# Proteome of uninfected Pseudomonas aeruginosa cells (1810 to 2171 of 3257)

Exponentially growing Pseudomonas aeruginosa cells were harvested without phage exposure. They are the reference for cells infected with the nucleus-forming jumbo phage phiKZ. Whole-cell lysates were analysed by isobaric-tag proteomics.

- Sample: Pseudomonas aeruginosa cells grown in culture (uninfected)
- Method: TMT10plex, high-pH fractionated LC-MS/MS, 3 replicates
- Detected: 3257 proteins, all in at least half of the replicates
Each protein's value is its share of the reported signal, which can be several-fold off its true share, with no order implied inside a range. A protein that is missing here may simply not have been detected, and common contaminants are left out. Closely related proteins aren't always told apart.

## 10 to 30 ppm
- algQ (Transcriptional regulatory protein AlgQ)
- amrZ (Transcription factor AmrZ)
- ansA (L-asparaginase I)
- antC (Anthranilate dioxygenase reductase)
- aotQ (Arginine/ornithine transport protein AotQ)
- apaG (Protein ApaG)
- apt (Adenine phosphoribosyltransferase)
- argE (Acetylornithine deacetylase)
- aroK (Shikimate kinase)
- aroQ (Monofunctional chorismate mutase)
- bauA (Beta-alanine--pyruvate aminotransferase)
- betI (HTH-type transcriptional regulator BetI)
- bglX (Periplasmic beta-glucosidase)
- bifA (cyclic-guanylate-specific phosphodiesterase)
- bioC (Malonyl-[acyl-carrier protein] O-methyltransferase)
- birA (Bifunctional ligase/repressor BirA)
- braF (High-affinity branched-chain amino acid transport ATP-binding protein BraF)
- braG (High-affinity branched-chain amino acid transport ATP-binding protein BraG)
- cbpA (cAMP-binding protein A)
- ccmA (Cytochrome c biogenesis ATP-binding export protein CcmA)
- ccmF (Cytochrome c-type biogenesis protein CcmF)
- ccmH (Cytochrome c-type biogenesis protein CcmH)
- cmoB (tRNA U34 carboxymethyltransferase)
- cobB2 (NAD-dependent protein deacylase 2)
- cobC (Threonine-phosphate decarboxylase)
- cobQ (Cobyric acid synthase)
- coq7 (3-demethoxyubiquinol 3-hydroxylase)
- cpdA (Cyclic AMP (cAMP) Phosphodiesterase, CpdA)
- creB (Two-component response regulator CreB)
- creC (Histidine kinase)
- crfX (CrfX protein)
- csd (Probable cysteine desulfurase)
- cyaY (Iron-sulfur cluster assembly protein CyaY)
- ddlA (D-alanine--D-alanine ligase A)
- dgt (Probable deoxyguanosinetriphosphate triphosphohydrolase)
- dhcA (3-oxoadipate CoA-transferase)
- dsbG (Thiol:disulfide interchange protein DsbG)
- erpA (Iron-sulfur cluster insertion protein ErpA)
- exsA (HTH-type transcriptional regulator ExsA)
- fadD2 (Long-chain-fatty-acid--CoA ligase)
- fdhE (Protein FdhE homolog)
- fdnH (Formate dehydrogenase iron-sulfur subunit)
- fdnI (Nitrate-inducible formate dehydrogenase, gamma subunit)
- fdx (2Fe-2S ferredoxin)
- flgL (Flagellar hook-associated protein type 3 FlgL)
- flgM (Negative regulator of flagellin synthesis)
- flhA (Flagellar biosynthesis protein FlhA)
- fliO (Flagellar protein FliO)
- folB (7,8-dihydroneopterin aldolase)
- folX (Dihydroneopterin triphosphate 2'-epimerase)
- gcvP2 (Glycine dehydrogenase (decarboxylating) 2)
- gloB (Hydroxyacylglutathione hydrolase)
- glpE (Thiosulfate sulfurtransferase GlpE)
- glsA (Glutaminase)
- gmhB (D-glycero-beta-D-manno-heptose-1,7-bisphosphate 7-phosphatase)
- greB (Transcription elongation factor GreB)
- hchA (Protein/nucleic acid deglycase HchA)
- hcnC (Hydrogen cyanide synthase subunit HcnC)
- hexR (HTH-type transcriptional regulator HexR)
- hmp (Flavohemoprotein)
- holA (DNA polymerase III subunit delta)
- hprA (Glycerate dehydrogenase)
- hutH (Histidine ammonia-lyase)
- ispD (2-C-methyl-D-erythritol 4-phosphate cytidylyltransferase)
- ispE (4-diphosphocytidyl-2-C-methyl-D-erythritol kinase)
- kdpB (Potassium-transporting ATPase ATP-binding subunit)
- kdpD (Histidine kinase)
- lap (Aminopeptidase)
- lasR (Transcriptional activator protein LasR)
- ldhA (D-lactate dehydrogenase (Fermentative))
- lpxO1 (Lipopolysaccharide biosynthetic protein LpxO1)
- maiA (Maleylacetoacetate isomerase)
- mexR (Multidrug resistance operon repressor)
- miaA (tRNA dimethylallyltransferase)
- mltB1 (Soluble and membrane-bound lytic transglycosylase)
- morB (Morphinone reductase)
- motD (MotD)
- mraZ (Transcriptional regulator MraZ)
- mucA (Sigma factor AlgU negative regulatory protein)
- mupP (N-acetylmuramic acid 6-phosphate phosphatase)
- murI (Glutamate racemase)
- mutY (Adenine DNA glycosylase)
- nadK (NAD kinase)
- napB (Periplasmic nitrate reductase, electron transfer subunit)
- narL (Two-component response regulator NarL)
- ndvB (Beta-monoglucosyldiacylglycerol synthase)
- nfxB (HTH-type transcriptional regulator NfxB)
- nhaP (Na(+)/H(+) antiporter NhaP)
- nqrB (Na(+)-translocating NADH-quinone reductase subunit B)
- nqrD (Na(+)-translocating NADH-quinone reductase subunit D)
- ntrB (Histidine kinase)
- nudC (NAD-capped RNA hydrolase NudC)
- nuoM (NADH-quinone oxidoreductase subunit M)
- opdO (Pyroglutatmate porin OpdO)
- PA0047 (Lipoprotein)
- PA0066 (Gamma carbonic anhydrase family protein)
- PA0158 (Probable Resistance-Nodulation-Cell Division (RND) efflux transporter)
- PA0169 (GGDEF domain-containing protein)
- PA0305 (Penicillin acylase family protein)
- PA0386 (Heme chaperone HemW)
- PA0391 (Dynamin_N domain-containing protein)
- PA0404 (Putative pre-16S rRNA nuclease)
- PA0418 (Baseplate assembly protein)
- PA0462 (Zn_protease domain-containing protein)
- PA0487 (Probable molybdenum transport regulator)
- PA0496 (AHS2 domain-containing protein)
- PA0574 (Fido domain-containing protein)
- PA0586 (SpoVR family protein)
- PA0602 (Probable binding protein component of ABC transporter)
- PA0623 (Probable bacteriophage protein)
- PA0704 (Probable amidase)
- PA0715 (RNA-directed DNA polymerase)
- PA0716 (AAA domain-containing protein)
- PA0746 (Probable acyl-CoA dehydrogenase)
- PA0793 (2-methylaconitate cis-trans isomerase PrpF)
- PA0853 (Probable oxidoreductase)
- PA0862 (TenA family transcriptional regulator)
- PA0863 (Probable oxidoreductase)
- PA0920 (Phosphatidylglycerol lysyltransferase)
- PA0935 (Nucleoside triphosphate pyrophosphohydrolase)
- PA0953 (Probable thioredoxin)
- PA1023 (Probable short-chain dehydrogenase)
- PA1047 (Probable esterase)
- PA1052 (Glycerate kinase)
- PA1113 (Probable ATP-binding/permease fusion ABC transporter)
- PA1181 (Diguanylate cyclase)
- PA1193 (DNA-3-methyladenine glycosylase I)
- PA1200 (SAM-dependent methyltransferase)
- PA1216 (Methyltransf_25 domain-containing protein)
- PA1243 (Histidine kinase)
- PA1370 (DUF4209 domain-containing protein)
- PA1417 (Probable decarboxylase)
- PA1440 (YecA family protein)
- PA1442 (Flagellar protein FliL)
- PA1462 (Probable plasmid partitioning protein)
- PA1463 (CheW-like domain-containing protein)
- PA1501 (AP_endonuc_2 domain-containing protein)
- PA1549 (Probable cation-transporting P-type ATPase)
- PA1571 (VbhA domain-containing protein)
- PA1618 (Putative esterase PA1618)
- PA1639 (DUF4893 domain-containing protein)
- PA1675 (Smr domain-containing protein)
- PA1679 (Transmembrane protein)
- PA1737 (3-hydroxyacyl-CoA dehydrogenase)
- PA1809 (Probable permease of ABC transporter)
- PA1825 (Transmembrane protein)
- PA1829 (APH domain-containing protein)
- PA1831 (Histidine phosphatase family protein)
- PA1840 (DUF1883 domain-containing protein)
- PA1857 (DUF808 domain-containing protein)
- PA1880 (Probable oxidoreductase)
- PA1939 (AAA_15 domain-containing protein)
- PA1944 (ATP-grasp domain-containing protein)
- PA2010 (Probable transcriptional regulator)
- PA2018 (Efflux pump membrane transporter)
- PA2063 (DUF2235 domain-containing protein)
- PA2100 (Probable transcriptional regulator)
- PA2108 (Probable decarboxylase)
- PA2111 (AHS1 domain-containing protein)
- PA2251 (XRE family transcriptional regulator)
- PA2345 (Pyr_redox_2 domain-containing protein)
- PA2393 (Probable dipeptidase)
- PA2407 (Probable adhesion protein)
- PA2433 (Secreted protein)
- PA2481 (Cytochrome c domain-containing protein)
- PA2503 (SMI1/KNR4 family protein)
- PA2536 (Probable phosphatidate cytidylyltransferase)
- PA2541 (Probable CDP-alcohol phosphatidyltransferase)
- PA2542 (Translocation/assembly module TamB)
- PA2572 (Probable two-component response regulator)
- PA2592 (Putrescine/agmatine-binding protein)
- PA2653 (Probable transporter)
- PA2665 (Probable transcriptional regulator)
- PA2705 (VWA domain-containing protein)
- PA2729 (Chromosome segregation protein SMC)
- PA2737 (HTH merR-type domain-containing protein)
- PA2756 (3-isopropylmalate dehydratase large subunit)
- PA2793 (Lipoprotein)
- PA2797 (STAS domain-containing protein)
- PA2813 (Probable glutathione S-transferase)
- PA2817 (Dehydrogenase)
- PA2821 (Probable glutathione S-transferase)
- PA2822 (GAF domain-containing protein)
- PA2841 (Probable enoyl-CoA hydratase/isomerase)
- PA2858 (ABC transporter permease)
- PA2875 (AAA family ATPase)
- PA2897 (Probable transcriptional regulator)
- PA2906 (Probable oxidoreductase)
- PA2911 (Probable TonB-dependent receptor)
- PA2915 (Lactamase_B domain-containing protein)
- PA2971 (Large ribosomal RNA subunit accumulation protein YceD)
- PA2972 (7-methyl-GTP pyrophosphatase)
- PA2974 (Probable hydrolase)
- PA2982 (Biopolymer transporter ExbD)
- PA3010 (PasA protein)
- PA3017 (Universal stress protein)
- PA3023 (Probable lipid kinase YegS-like)
- PA3026 (FAD-binding PCMH-type domain-containing protein)
- PA3052 (T2SSE_N domain-containing protein)
- PA3122 (Probable transcriptional regulator)
- PA3123 (RidA family protein)
- PA3127 (Bleomycin resistance protein)
- PA3131 (2-dehydro-3-deoxy-phosphogluconate aldolase)
- PA3185 (Putative glucose-6-phosphate 1-epimerase)
- PA3197 (SMC-Scp complex subunit ScpB)
- PA3203 (Translation initiation factor 2 (IF-2, GTPase))
- PA3212 (Probable ATP-binding component of ABC transporter)
- PA3259 (Sel1 repeat family protein)
- PA3270 (N-acetyltransferase domain-containing protein)
- PA3285 (Probable sigma-70 factor, ECF subfamily)
- PA3301 (Hydrolase_4 domain-containing protein)
- PA3304 (Biotin_lipoyl_2 domain-containing protein)
- PA3312 (Probable 3-hydroxyisobutyrate dehydrogenase)
- PA3330 (Probable short chain dehydrogenase)
- PA3332 (Uncharacterized PhzA/B-like protein PA3332)
- PA3341 (Probable transcriptional regulator)
- PA3435 (Uncharacterized protein PA3435)
- PA3496 (Leucyl-tRNA synthetase)
- PA3580 (Cys-tRNA(Pro)/Cys-tRNA(Cys) deacylase)
- PA3618 (CinA domain-containing protein)
- PA3649 (Putative zinc metalloprotease PA3649)
- PA3678 (Probable transcriptional regulator)
- PA3699 (Probable transcriptional regulator)
- PA3715 (Multidrug ABC transporter ATPase)
- PA3726 (YaeQ family protein)
- PA3765 (DUF2239 family protein)
- PA3779 (TRAP transporter substrate-binding protein DctP)
- PA3787 (Peptidase M23)
- PA3846 (Isochorismatase domain-containing protein)
- PA3853 (Probable transferase)
- PA3856 (SnoaL-like domain-containing protein)
- PA3892 (Biotin_lipoyl_2 domain-containing protein)
- PA3896 (Probable 2-hydroxyacid dehydrogenase)
- PA3908 (Imm52 domain-containing protein)
- PA3934 (Oligopeptide transporter, OPT family)
- PA3949 (TIGR03862 family flavoprotein)
- PA3958 (Endo/exonuclease/phosphatase domain-containing protein)
- PA3961 (Probable ATP-dependent helicase)
- PA4012 (Lon N-terminal domain-containing protein)
- PA4026 (Probable acetyltransferase)
- PA4112 (Histidine kinase)
- PA4129 (Oxidoreductase)
- PA4132 (HTH gntR-type domain-containing protein)
- PA4133 (Cytochrome-c oxidase)
- PA4317 (Predicted integral membrane protein)
- PA4323 (DUF58 domain-containing protein)
- PA4328 (Universal stress protein UspA)
- PA4336 (DJ-1_PfpI domain-containing protein)
- PA4349 (Acyl-CoA dehydrogenase)
- PA4371 (Cytochrome c domain-containing protein)
- PA4387 (Membrane protein FxsA)
- PA4396 (Probable two-component response regulator)
- PA4475 (CN hydrolase domain-containing protein)
- PA4500 (Dipeptide-binding protein)
- PA4505 (Probable ATP-binding component of ABC transporter)
- PA4533 (FAD/FMN-containing dehydrogenase)
- PA4657 (Renalase)
- PA4679 (Protein TonB)
- PA4717 (Neutral zinc metallopeptidase)
- PA4718 (Preprotein translocase subunit SecD)
- PA4831 (Probable transcriptional regulator)
- PA4840 (SUI1 domain-containing protein)
- PA4879 (AsmA domain-containing protein)
- PA4916 (Nudix hydrolase domain-containing protein)
- PA4992 (Aldo_ket_red domain-containing protein)
- PA5007 (Lipopolysaccharide kinase)
- PA5071 (Ribosomal RNA small subunit methyltransferase E)
- PA5108 (SmpA_OmlA domain-containing protein)
- PA5114 (DUF2339 domain-containing protein)
- PA5156 (Methyltranfer_dom domain-containing protein)
- PA5159 (Multidrug resistance protein)
- PA5202 (4HBT domain-containing protein)
- PA5226 (TIGR02449 family protein)
- PA5231 (Probable ATP-binding/permease fusion ABC transporter)
- PA5244 (DedA family protein)
- PA5248 (Cytochrome c domain-containing protein)
- PA5279 (DUF484 family protein)
- PA5406 (Cell division protein ZapB)
- PA5407 (Cell division protein ZapA)
- PA5428 (Probable transcriptional regulator)
- PA5456 (Glycosyltransferase)
- PA5457 (Class I SAM-dependent methyltransferase)
- PA5464 (DUF4105 domain-containing protein)
- PA5469 (TerC family protein)
- PA5481 (Uncharacterized protein PA5481)
- PA5484 (Histidine kinase)
- PA5498 (High-affinity zinc uptake system protein ZnuA)
- PA5502 (Lipoprotein)
- PA5510 (Probable transporter)
- PA5546 (PKS_MT domain-containing protein)
- pabB (Aminodeoxychorismate synthase)
- panD (Aspartate 1-decarboxylase)
- parR (Two-component response regulator, ParR)
- parS (Histidine kinase)
- pdhA (Pyruvate dehydrogenase E1 component subunit alpha)
- phaC1 (Poly(3-hydroxyalkanoic acid) synthase 1)
- phhR (HTH-type transcriptional regulatory protein TyrR)
- phnA (Anthranilate synthase component 1, pyocyanine specific)
- phoR (Phosphate regulon sensor protein PhoR)
- phzF1 (Trans-2,3-dihydro-3-hydroxyanthranilate isomerase)
- phzM (Phenazine-1-carboxylate N-methyltransferase)
- pilE (Type IV pilus non-core minor pilin PilE)
- pilS (Sensor protein kinase PilS)
- pilX (Type 4 fimbrial biogenesis protein PilX)
- piuC (PKHD-type hydroxylase PiuC)
- plpD (Patatin-like protein, PlpD)
- popB (Translocator protein PopB)
- pppA (PppA)
- prmB (Ribosomal protein uL3 glutamine methyltransferase)
- pscC (Type 3 secretion system secretin)
- pscJ (Lipoprotein)
- pslF (PslF)
- ptpA (Protein-tyrosine-phosphatase)
- pvdJ (PvdJ)
- pvdR (Pyoverdine export membrane fusion protein PvdR)
- Q8SCM4 (PHIKZ288)
- Q8SCX7 (PHIKZ185)
- Q8SD00 (PHIKZ162)
- Q8SD31 (PHIKZ131)
- Q8SD67 (PHIKZ095)
- Q8SD72 (PHIKZ090)
- Q8SD76 (PHIKZ086)
- Q8SD91 (PHIKZ071)
- Q8SDC6 (PHIKZ036)
- Q8SDF3 (PHIKZ009)
- recR (Recombination protein RecR)
- rimI ([Ribosomal protein S18]-alanine N-acetyltransferase)
- rimK (Probable alpha-L-glutamate ligase)
- rlmM (Ribosomal RNA large subunit methyltransferase M)
- rluA (Pseudouridine synthase RluA)
- rnfC (Ion-translocating oxidoreductase complex subunit C)
- rnt (Ribonuclease T)
- roxR (RoxR)
- rpoS (RNA polymerase sigma factor RpoS)
- rsaL (Regulatory protein RsaL)
- rsmJ (Ribosomal RNA small subunit methyltransferase J)
- ruvA (Holliday junction branch migration complex subunit RuvA)
- sctF (Type 3 secretion system needle filament protein)
- secG (Protein-export membrane protein SecG)
- sodA (Superoxide dismutase [Mn])
- sstT (Serine/threonine transporter SstT)
- tadA (TadA ATPase)
- thiC (Phosphomethylpyrimidine synthase)
- thiE (Thiamine-phosphate synthase)
- thiL (Thiamine-monophosphate kinase)
- tilS (tRNA(Ile)-lysidine synthase)
- tla3 (Type VI lipase adapter protein Tla3)
- tonB (Protein TonB)
- trpF (N-(5'-phosphoribosyl)anthranilate isomerase)
- trxB2 (Thioredoxin reductase)
- tsaD (tRNA N6-adenosine threonylcarbamoyltransferase)
- tse2 (Toxin Tse2)
- tsi3 (Immune protein Tsi3)
- tsi6 (Immune protein Tsi6)
- ubiU (Ubiquinone biosynthesis protein UbiU)
- uraA (Uracil permease)
- wbpD (UDP-2-acetamido-3-amino-2,3-dideoxy-D-glucuronate N-acetyltransferase)
- wbpL (Glycosyltransferase WbpL)
- wbpX (Glycosyltransferase WbpX)
- xcpR (Type II secretion system protein E)
- xcpY (Type II secretion system protein L)
- zapA (Cell division protein ZapA)